Title: l(2)k14710 Lethal (2) k14710, isoform B in Drosophila melanogaster [A0A0B4K7H0]

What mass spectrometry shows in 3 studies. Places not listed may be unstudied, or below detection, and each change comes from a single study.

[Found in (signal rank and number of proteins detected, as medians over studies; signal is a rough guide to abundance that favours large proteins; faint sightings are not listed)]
* head	rank 1300 of 5300 (1 study)
* midgut	rank 1500 of 2400 (1 study)
* S2R+ cells	rank 2200 of 4200 (1 study)